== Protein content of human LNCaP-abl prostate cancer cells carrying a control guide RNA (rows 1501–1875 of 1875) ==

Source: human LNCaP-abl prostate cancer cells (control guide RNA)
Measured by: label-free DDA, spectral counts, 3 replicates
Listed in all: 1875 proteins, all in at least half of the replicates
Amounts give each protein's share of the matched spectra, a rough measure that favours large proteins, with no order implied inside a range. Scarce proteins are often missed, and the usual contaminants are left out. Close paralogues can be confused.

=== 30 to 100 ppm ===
gene,description
A0A0B4J203,receptor protein-tyrosine kinase
A0A3B3ISG8,"NADH dehydrogenase [ubiquinone] 1 alpha subcomplex subunit 9, mitochondrial"
AAAS,Aladin
AARS2,"Alanine--tRNA ligase, mitochondrial"
ABHD10,"Palmitoyl-protein thioesterase ABHD10, mitochondrial"
ABHD14B,Putative protein-lysine deacylase ABHD14B
ACBD3,Golgi resident protein GCP60
ACOX1,Peroxisomal acyl-coenzyme A oxidase 1
ACTG1,"Actin, cytoplasmic 2"
AK4,"Adenylate kinase 4, mitochondrial"
ALKBH5,RNA demethylase ALKBH5
ANAPC7,Anaphase-promoting complex subunit 7
AP1M1,AP-1 complex subunit mu-1
AP3S1,AP-3 complex subunit sigma-1
ARF5,ADP-ribosylation factor 5
ARPC1B,Actin-related protein 2/3 complex subunit 1B
ARPC5,Actin-related protein 2/3 complex subunit 5
ASS1,Argininosuccinate synthase
ATG3,Ubiquitin-like-conjugating enzyme ATG3
ATOX1,Copper transport protein ATOX1
ATP5MF-PTCD1,"Pentatricopeptide repeat-containing protein 1, mitochondrial"
ATP5MJ,ATP synthase membrane subunit j
ATP6V0A1,V-type proton ATPase subunit a
ATP6V1G1,V-type proton ATPase subunit G 1
BAG2,BAG family molecular chaperone regulator 2
BANF1,Barrier-to-autointegration factor
BASP1,Brain acid soluble protein 1
BCAS2,Pre-mRNA-splicing factor SPF27
BMS1,Ribosome biogenesis protein BMS1 homolog
BRD4,Bromodomain-containing protein 4
BRI3BP,BRI3 binding protein
BUD31,Protein BUD31 homolog
BZW2,eIF5-mimic protein 1
CA2,Carbonic anhydrase 2
CAPN2,Calpain-2 catalytic subunit
CAPZA2,F-actin-capping protein subunit alpha-2
CAT,Catalase
CCDC43,Coiled-coil domain-containing protein 43
CCDC86,Coiled-coil domain-containing protein 86
CD2AP,CD2-associated protein
CD59,CD59 glycoprotein
CD63,CD63 antigen
CD81,CD81 antigen
CD9,Tetraspanin
CDC73,Parafibromin
CDH2,Cadherin-2
CELF2,CUGBP Elav-like family member 2
CEP170,Centrosomal protein of 170 kDa
CFAP20,Cilia- and flagella-associated protein 20
CFDP1,Craniofacial development protein 1
CHAF1B,Chromatin assembly factor 1 subunit B
CHCHD2P9,"Putative coiled-coil-helix-coiled-coil-helix domain-containing protein CHCHD2P9, mitochondrial"
CHMP2A,Charged multivesicular body protein 2A
CHMP2B,Charged multivesicular body protein 2B
CHMP4B,Charged multivesicular body protein 4b
CIRBP,Cold-inducible RNA-binding protein
CMBL,Carboxymethylenebutenolidase homolog
CMC1,COX assembly mitochondrial protein homolog
CNDP2,Cytosolic non-specific dipeptidase
COA3,"Cytochrome c oxidase assembly factor 3 homolog, mitochondrial"
COX5A,"Cytochrome c oxidase subunit 5A, mitochondrial"
CSDE1,Cold shock domain-containing protein E1
CTBP1,C-terminal-binding protein 1
CTPS2,CTP synthase 2
CTR9,RNA polymerase-associated protein CTR9 homolog
CTSB,Cathepsin B
CTSC,Dipeptidyl peptidase 1
CUL5,Cullin-5
CZIB,CXXC motif containing zinc binding protein
DBI,Acyl-CoA-binding protein
DDAH2,Putative hydrolase DDAH2
DDRGK1,DDRGK domain-containing protein 1
DDX41,Probable ATP-dependent RNA helicase DDX41
DDX52,Probable ATP-dependent RNA helicase DDX52
DDX54,ATP-dependent RNA helicase DDX54
DNAJA3,"DnaJ homolog subfamily A member 3, mitochondrial"
DNAJC19,Mitochondrial import inner membrane translocase subunit TIM14
DPM1,Dolichol-phosphate mannosyltransferase subunit 1
DPP3,Dipeptidyl peptidase 3
DPYSL5,Dihydropyrimidinase-related protein 5
DSC2,Desmocollin 2
DSP,Desmoplakin
DYNLL2,"Dynein light chain 2, cytoplasmic"
DYNLRB1,Dynein light chain roadblock-type 1
E5RI56,S-phase kinase-associated protein 1
EBP,"3-beta-hydroxysteroid-Delta(8),Delta(7)-isomerase"
ECPAS,Proteasome adapter and scaffold protein ECM29
EFHD2,EF-hand domain-containing protein D2
EIF2B3,Translation initiation factor eIF2B subunit gamma
EIF2B5,Translation initiation factor eIF2B subunit epsilon
EIF3J,Eukaryotic translation initiation factor 3 subunit J
EIF4EBP1,Eukaryotic translation initiation factor 4E-binding protein 1
ELMOD2,ELMO domain-containing protein 2
EXOSC10,Exosome complex component 10
EXOSC7,Exosome complex component RRP42
EXOSC8,Exosome complex component RRP43
FAF1,FAS-associated factor 1
FBXO22,F-box only protein 22
FKBP2,peptidylprolyl isomerase
FKBP8,Peptidyl-prolyl cis-trans isomerase FKBP8
FLII,Protein flightless-1 homolog
FLYWCH2,FLYWCH family member 2
GBF1,Golgi-specific brefeldin A-resistance guanine nucleotide exchange factor 1
GCSH,"Glycine cleavage system H protein, mitochondrial"
GGH,Gamma-glutamyl hydrolase
GHITM,Growth hormone-inducible transmembrane protein
GINS3,DNA replication complex GINS protein PSF3
GLMN,Glomulin
GLRX5,"Glutaredoxin-related protein 5, mitochondrial"
GLS,"Glutaminase kidney isoform, mitochondrial"
GMDS,"GDP-mannose 4,6 dehydratase"
GMPR2,GMP reductase
GOSR1,Golgi SNAP receptor complex member 1
GRSF1,G-rich sequence factor 1
GRWD1,Glutamate-rich WD repeat-containing protein 1
GSTM2,Glutathione S-transferase Mu 2
GSTZ1,Maleylacetoacetate isomerase
GTF2F1,General transcription factor IIF subunit 1
GTF3C4,General transcription factor 3C polypeptide 4
GTPBP1,GTP-binding protein 1
H2AX,Histone H2AX
H2BC26,Histone H2B type 3-B
hCG_1984214,Small ribosomal subunit protein uS17m
HDGFL3,Hepatoma-derived growth factor-related protein 3
HEXA,Beta-hexosaminidase
HINT2,Adenosine 5'-monophosphoramidase HINT2
HIRIP3,HIRA-interacting protein 3
HM13,Signal peptide peptidase
HMBS,Porphobilinogen deaminase
HMGN5,High mobility group nucleosome-binding domain-containing protein 5
HNRNPLL,Heterogeneous nuclear ribonucleoprotein L-like
HPF1,Histone PARylation factor 1
IDE,Insulin-degrading enzyme
IDH3G,"Isocitrate dehydrogenase [NAD] subunit gamma, mitochondrial"
IFT27,Intraflagellar transport protein 27 homolog
IPO9,Importin-9
ISOC2,Isochorismatase domain-containing protein 2
ITPA,Inosine triphosphate pyrophosphatase
IVD,"Isovaleryl-CoA dehydrogenase, mitochondrial"
KIF22,Kinesin-like protein
KIF23,Kinesin-like protein
KIFC1,Kinesin-like protein KIFC1
KPNA4,Importin subunit alpha-3
LAMTOR1,Ragulator complex protein LAMTOR1
LAMTOR3,Ragulator complex protein LAMTOR3
LARP4B,La ribonucleoprotein 4B
LPCAT1,Lysophosphatidylcholine acyltransferase 1
LSM1,U6 snRNA-associated Sm-like protein LSm1
LSM14A,Protein LSM14 homolog A
LYPLAL1,Lysophospholipase-like protein 1
LYRM7,Complex III assembly factor LYRM7
MAP4K4,non-specific serine/threonine protein kinase
MDN1,Midasin
ME1,NADP-dependent malic enzyme
MEAK7,MTOR-associated protein MEAK7
MESD,LRP chaperone MESD
MFAP1,Microfibrillar-associated protein 1
MGST3,"Glutathione S-transferase 3, mitochondrial"
MMTAG2,Multiple myeloma tumor-associated protein 2
MOB1B,MOB kinase activator 1B
MOGS,Mannosyl-oligosaccharide glucosidase
MPDU1,Mannose-P-dolichol utilization defect 1 protein
MRPL1,Large ribosomal subunit protein uL1m
MRPL11,Large ribosomal subunit protein uL11m
MRPL13,Large ribosomal subunit protein uL13m
MRPL16,Large ribosomal subunit protein uL16m
MRPL17,Large ribosomal subunit protein bL17m
MRPL18,Large ribosomal subunit protein uL18m
MRPL19,Large ribosomal subunit protein bL19m
MRPL22,Large ribosomal subunit protein uL22m
MRPL41,Large ribosomal subunit protein mL41
MRPL43,Large ribosomal subunit protein mL43
MRPL44,Large ribosomal subunit protein mL44
MRPL47,Large ribosomal subunit protein uL29m
MRPL48,Large ribosomal subunit protein mL48
MRPL55,Large ribosomal subunit protein mL55
MRPS14,Small ribosomal subunit protein uS14m
MRPS26,Small ribosomal subunit protein mS26
MRPS27,Small ribosomal subunit protein mS27
MRPS33,Small ribosomal subunit protein mS33
MT-ATP6,ATP synthase F(0) complex subunit a
MTA1,Metastasis-associated protein MTA1
MTHFD1L,"Monofunctional C1-tetrahydrofolate synthase, mitochondrial"
MTHFD2,"Bifunctional methylenetetrahydrofolate dehydrogenase/cyclohydrolase, mitochondrial"
MTX2,Metaxin-2
MYDGF,Myeloid derived growth factor
NAA25,"N-alpha-acetyltransferase 25, NatB auxiliary subunit"
NCAPG,Condensin complex subunit 3
NCSTN,Nicastrin
NDUFA10,"NADH dehydrogenase [ubiquinone] 1 alpha subcomplex subunit 10, mitochondrial"
NDUFA13,NADH dehydrogenase [ubiquinone] 1 alpha subcomplex subunit 13
NDUFB7,NADH dehydrogenase [ubiquinone] 1 beta subcomplex subunit 7
NDUFS1,"NADH-ubiquinone oxidoreductase 75 kDa subunit, mitochondrial"
NDUFS7,"NADH dehydrogenase [ubiquinone] iron-sulfur protein 7, mitochondrial"
NDUFV1,"NADH dehydrogenase [ubiquinone] flavoprotein 1, mitochondrial"
NDUFV2,"NADH dehydrogenase [ubiquinone] flavoprotein 2, mitochondrial"
NEFM,Neurofilament medium polypeptide
NEK9,Serine/threonine-protein kinase Nek9
NHP2,H/ACA ribonucleoprotein complex subunit 2
NIF3L1,NIF3-like protein 1
NIP7,60S ribosome subunit biogenesis protein NIP7 homolog
NOL7,U3 small nucleolar RNA-associated protein NOL7
NOMO1,NODAL modulator 1
NOP10,H/ACA ribonucleoprotein complex subunit 3
NPTN,Neuroplastin
NSA2,Ribosome biogenesis protein NSA2 homolog
NUDT4,Diphosphoinositol polyphosphate phosphohydrolase 2
NUP107,Nuclear pore complex protein Nup107
NUP133,Nuclear pore complex protein Nup133
NUP35,Nucleoporin NUP35
NUP43,Nucleoporin Nup43
NUP50,Nuclear pore complex protein Nup50
NUP54,54 kDa nucleoporin
NUP62,Nuclear pore glycoprotein p62
NUSAP1,Nucleolar and spindle-associated protein 1
NXF1,Nuclear RNA export factor 1
OGA,Protein O-GlcNAcase
OPA1,"Dynamin-like GTPase OPA1, mitochondrial"
OSBPL8,Oxysterol-binding protein-related protein 8
OSGEP,tRNA N6-adenosine threonylcarbamoyltransferase
OXCT1,"Succinyl-CoA:3-ketoacid coenzyme A transferase 1, mitochondrial"
OXSR1,Serine/threonine-protein kinase OSR1
PAF1,RNA polymerase II-associated factor 1 homolog
PAM16,Coronin
PANK4,4'-phosphopantetheine phosphatase
PDE12,"2',5'-phosphodiesterase 12"
PDHX,"Pyruvate dehydrogenase protein X component, mitochondrial"
PDS5A,Sister chromatid cohesion protein PDS5 homolog A
PDS5B,Sister chromatid cohesion protein PDS5 homolog B
PHPT1,14 kDa phosphohistidine phosphatase
PICALM,Phosphatidylinositol-binding clathrin assembly protein
PITHD1,PITH domain-containing protein 1
PM20D2,Xaa-Arg dipeptidase
PMVK,Phosphomevalonate kinase
POFUT1,GDP-fucose protein O-fucosyltransferase 1
POGZ,Pogo transposable element with ZNF domain
POLDIP2,Polymerase delta-interacting protein 2
POLR1C,DNA-directed RNA polymerases I and III subunit RPAC1
POLR2E,"DNA-directed RNA polymerases I, II, and III subunit RPABC1"
PPIE,Peptidyl-prolyl cis-trans isomerase E
PPIL4,Peptidyl-prolyl cis-trans isomerase-like 4
PPM1F,Protein phosphatase 1F
PPME1,Protein phosphatase methylesterase 1
PPP1CC,Serine/threonine-protein phosphatase PP1-gamma catalytic subunit
PPP1R7,Protein phosphatase 1 regulatory subunit 7
PPP2R1B,Serine/threonine-protein phosphatase 2A 65 kDa regulatory subunit A beta isoform
PPP2R2A,Serine/threonine-protein phosphatase 2A 55 kDa regulatory subunit B alpha isoform
PPP2R5D,Serine/threonine-protein phosphatase 2A 56 kDa regulatory subunit delta isoform
PQBP1,Polyglutamine-binding protein 1
PRC1,Protein regulator of cytokinesis 1
PREB,Guanine nucleotide-exchange factor SEC12
PRKACA,cAMP-dependent protein kinase catalytic subunit alpha
PRKRA,Interferon-inducible double-stranded RNA-dependent protein kinase activator A
PRPF3,U4/U6 small nuclear ribonucleoprotein Prp3
PRPF31,U4/U6 small nuclear ribonucleoprotein Prp31
PRXL2A,Peroxiredoxin-like 2A
PSME1,Proteasome activator complex subunit 1
PSMF1,Proteasome inhibitor PI31 subunit
PTER,N-acetyltaurine hydrolase
PTGR1,Prostaglandin reductase 1
PTMS,Parathymosin
PTPA,Serine/threonine-protein phosphatase 2A activator
PTPN11,protein-tyrosine-phosphatase
PURB,Transcriptional regulator protein Pur-beta
PUS1,Pseudouridylate synthase 1 homolog
PWP2,Periodic tryptophan protein 2 homolog
PYCR3,Pyrroline-5-carboxylate reductase
RAB18,Ras-related protein Rab-18
RAB9A,Ras-related protein Rab-9A
RAP1A,Ras-related protein Rap-1A
RBFOX1,RNA binding protein fox-1 homolog 1
RBM12B,RNA-binding protein 12B
RBM22,Pre-mRNA-splicing factor RBM22
RBM3,RNA-binding protein 3
RBMXL1,"RNA binding motif protein, X-linked-like-1"
RCN2,Reticulocalbin-2
RER1,Protein RER1
RHOC,Rho-related GTP-binding protein RhoC
RNF2,E3 ubiquitin-protein ligase RING2
RNF20,E3 ubiquitin-protein ligase BRE1A
RNMT,mRNA cap guanine-N(7) methyltransferase
RP2,Protein XRP2
RPE,Ribulose-phosphate 3-epimerase
RPL26L1,Ribosomal protein uL24-like
RPL36AL,Ribosomal protein eL42-like
RRP9,U3 small nucleolar RNA-interacting protein 2
RTCA,RNA 3'-terminal phosphate cyclase
RTRAF,"RNA transcription, translation and transport factor protein"
S100P,Protein S100-P
SAAL1,Protein SAAL1
SCAMP2,Secretory carrier-associated membrane protein 2
SCARB2,Scavenger receptor class B member 2
SDF2L1,Stromal cell-derived factor 2-like protein 1
SEC11A,Signal peptidase complex catalytic subunit SEC11A
SEC23B,Protein transport protein Sec23B
SF3B4,Splicing factor 3B subunit 4
SF3B5,Splicing factor 3B subunit 5
SH3BGRL3,SH3 domain-binding glutamic acid-rich-like protein 3
SH3GLB1,Endophilin-B1
SIGMAR1,Sigma non-opioid intracellular receptor 1
SMARCC1,SWI/SNF complex subunit SMARCC1
SMARCE1,SWI/SNF-related matrix-associated actin-dependent regulator of chromatin subfamily E member 1
SMCHD1,Structural maintenance of chromosomes flexible hinge domain-containing protein 1
SMN1,Survival motor neuron protein
SMNDC1,Survival of motor neuron-related-splicing factor 30
SNAP29,Synaptosomal-associated protein 29
SNX1,Sorting nexin-1
SNX12,Sorting nexin 12
SPCS1,Signal peptidase complex subunit 1
SRPRB,Signal recognition particle receptor subunit beta
SSR1,Translocon-associated protein subunit alpha
SSR3,Translocon-associated protein subunit gamma
SSU72,RNA polymerase II subunit A C-terminal domain phosphatase SSU72
STAU1,Double-stranded RNA-binding protein Staufen homolog 1
STUB1,E3 ubiquitin-protein ligase CHIP
STX12,Syntaxin-12
STX4,Syntaxin-4
STX7,Syntaxin-7
STXBP3,Syntaxin-binding protein 3
SUGP2,SURP and G-patch domain containing 2
SUPV3L1,"ATP-dependent RNA helicase SUPV3L1, mitochondrial"
SYNJ2BP-COX16,"Cytochrome c oxidase assembly protein COX16 homolog, mitochondrial"
TARS2,"Threonine--tRNA ligase, mitochondrial"
TBC1D4,TBC1 domain family member 4
TBL2,Transducin beta-like protein 2
TBRG4,FAST kinase domain-containing protein 4
TEX10,Testis-expressed protein 10
THOC2,THO complex subunit 2
THOC3,THO complex subunit 3
TIGAR,"Fructose-2,6-bisphosphatase TIGAR"
TLE3,"TLE family member 3, transcriptional corepressor"
TMA7,Translation machinery-associated protein 7
TMCO1,Calcium load-activated calcium channel
TMED4,Transmembrane emp24 domain-containing protein 4
TMEM205,Transmembrane protein 205
TMOD3,Tropomodulin-3
TOMM20,Mitochondrial import receptor subunit TOM20 homolog
TOMM7,Mitochondrial import receptor subunit TOM7 homolog
TP53RK,EKC/KEOPS complex subunit TP53RK
TRAPPC3,Trafficking protein particle complex subunit 3
TRAPPC8,Trafficking protein particle complex subunit 8
TRMT112,Multifunctional methyltransferase subunit TRM112-like protein
TRMT6,tRNA (adenine(58)-N(1))-methyltransferase non-catalytic subunit TRM6
TSFM,"Elongation factor Ts, mitochondrial"
TSPAN6,Tetraspanin-6
TST,Thiosulfate sulfurtransferase
TUBB4A,Tubulin beta-4A chain
TXLNA,Alpha-taxilin
TXNL1,Thioredoxin-like protein 1
UBA52,Ubiquitin-ribosomal protein eL40 fusion protein
UBA6,Ubiquitin-like modifier-activating enzyme 6
UBLCP1,Ubiquitin-like domain-containing CTD phosphatase 1
UBQLN2,Ubiquilin-2
UFC1,Ubiquitin-fold modifier-conjugating enzyme 1
UFD1,Ubiquitin recognition factor in ER-associated degradation protein 1
UFM1,Ubiquitin-fold modifier 1
UGGT1,UDP-glucose:glycoprotein glucosyltransferase 1
UPF3B,Regulator of nonsense transcripts 3B
UQCRFS1P1,Putative cytochrome b-c1 complex subunit Rieske-like protein 1
USP9X,ubiquitinyl hydrolase 1
UTP18,U3 small nucleolar RNA-associated protein 18 homolog
VPS26A,Vacuolar protein sorting-associated protein 26A
WBP2,WW domain-binding protein 2
WDHD1,WD repeat and HMG-box DNA-binding protein 1
WDR3,WD repeat-containing protein 3
WRNIP1,ATPase WRNIP1
YKT6,Synaptobrevin homolog YKT6
YTHDC1,YTH domain-containing family protein
YTHDF3,YTH domain-containing family protein
ZC3H14,Zinc finger CCCH domain-containing protein 14
ZC3H18,Zinc finger CCCH-type containing 18
ZC3HAV1,"Zinc finger CCCH-type containing, antiviral 1"
ZNF207,Zinc finger protein 207
ZNF768,Zinc finger protein 768
ZNRD2,Protein ZNRD2